== DCUN1D5 (DCN1-like protein) in Chlorocebus sabaeus ==

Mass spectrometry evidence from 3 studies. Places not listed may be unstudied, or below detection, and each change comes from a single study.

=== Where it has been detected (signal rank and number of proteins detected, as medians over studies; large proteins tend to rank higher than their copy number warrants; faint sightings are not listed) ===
Vero E6 cells [no. 2800 of 6100 (1 study)]
Vero E6 cells (Chlorocebus sabaeus with Severe acute respiratory syndrome coronavirus 2) [no. 2600 of 5200 (2 studies, 2600 to 2700)]
COS-7 cells [no. 3300 of 7900 (1 study)]